# Mus musculus Cell adhesion molecule DSCAM (Dscam) [Q9ERC8]

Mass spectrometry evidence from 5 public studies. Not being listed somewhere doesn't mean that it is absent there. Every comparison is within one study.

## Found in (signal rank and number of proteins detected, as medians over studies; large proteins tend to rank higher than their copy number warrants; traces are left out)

* forearm bone; rank 2300 of 6400 (1 study)
* NIH-3T3 cells; rank 3300 of 5700 (1 study)

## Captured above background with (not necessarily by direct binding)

* streptavidin pull-downs of biotinylated proteins from mouse cortical neurons; PSD95 turboID vs no turboID: quantified only in PSD95 turboID (n=2)
* biotinylated proteins captured from hippocampal CA1 pyramidal neurons of mice; PSD95 intrabody-TurboID vs control TurboID, wild-type mice, 6 months: 2.6x (n=4)

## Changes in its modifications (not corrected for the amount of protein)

* T1655 phosphorylation (Q9ERC8): cultured hippocampal neurons from mouse embryos (DIV21); high KCl (56 mM, 5 min) vs low KCl (5.6 mM, 5 min): 1.5x lower (n=4)